# Bos taurus P3H4 (Endoplasmic reticulum protein SC65) [F1MC10]

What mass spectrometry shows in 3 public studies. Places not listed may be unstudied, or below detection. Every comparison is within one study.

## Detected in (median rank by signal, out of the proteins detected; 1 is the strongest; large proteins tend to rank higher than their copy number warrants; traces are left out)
myoblasts — rank 1100 of 4800 (1 study)
granulosa cells — rank 1300 of 4100 (1 study)
testis — rank 1700 of 4400 (1 study)